== Rattus norvegicus Ppbp (CXC chemokine RTCK1) ==

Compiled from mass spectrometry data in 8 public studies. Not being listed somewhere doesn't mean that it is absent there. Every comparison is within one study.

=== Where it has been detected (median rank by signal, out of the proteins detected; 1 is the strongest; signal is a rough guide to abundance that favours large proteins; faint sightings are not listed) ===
- blood serum | no. 120 of 660 (2 studies, 53 to 180)
- blood | no. 420 of 1400 (1 study)
- heart | no. 2100 of 4500 (2 studies, 1700 to 2600)
- left atrium | no. 2500 of 5600 (1 study)
- right ventricle | no. 2500 of 5300 (1 study)
- right atrium | no. 3300 of 5700 (1 study)
- primitive heart tube | no. 4300 of 7100 (1 study)

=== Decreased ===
- Walker 256 tumour-bearing vs healthy control, both sedentary [blood serum of adult rats]: 6.5-fold (n=5)
- trained Walker 256 tumour-bearing vs healthy sedentary control [blood serum of adult rats]: 5.6-fold (n=5)

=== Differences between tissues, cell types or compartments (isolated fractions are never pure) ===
- defect callus with scaffold vs contralateral bone, non-diabetic rats, 21 days [femoral bone tissue of rats]: 2.5-fold lower (n=4)
- defect callus with scaffold vs contralateral bone, diabetic rats, 21 days [femoral bone tissue of rats]: 2-fold lower (n=4)